## rbsC Ribose import permease protein RbsC in Bacillus subtilis

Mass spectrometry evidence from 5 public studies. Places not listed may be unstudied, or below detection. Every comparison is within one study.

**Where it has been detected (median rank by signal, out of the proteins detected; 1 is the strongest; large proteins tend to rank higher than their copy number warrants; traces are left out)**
  cultured cells [#660 of 1800 (4 studies, 370 to 1100)]

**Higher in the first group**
  subtilin-induced IsaA production (2 h) vs non-induced, in cytosolic fraction of Bacillus subtilis 168 carrying pRAG3::isaA grown in LB medium: quantified only in IsaA induced (n=3)
  rsbRA and rsbS stop codons with other stressosome component deletions vs wild type, untreated, in Bacillus subtilis PY79 cells with stop codons in rsbRA and rsbS and deletion of other stressosome components vs Bacillus subtilis PY79 wild-type cells: 2.6× (n=3)
  transition phase vs late exponential phase, wild type, in Bacillus subtilis 168 cells grown in LB: 1.9× (n=4)
  transition phase vs late exponential phase, ymcA deletion, in Bacillus subtilis 168 cells grown in LB: 1.7× (n=4)
  transition phase vs late exponential phase, (p)ppGpp0 ymcA double mutant, in Bacillus subtilis 168 cells grown in LB: 2.3× (n=4)
  ymcA deletion vs wild type, late exponential phase, in Bacillus subtilis 168 cells grown in LB: 2.3× (n=4)

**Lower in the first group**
  3% ethanol (60 min) vs untreated, in rsbRA/rsbS stop-codon strain, in Bacillus subtilis PY79 cells with stop codons in rsbRA and rsbS and deletion of other stressosome components: 2.1× (n=3)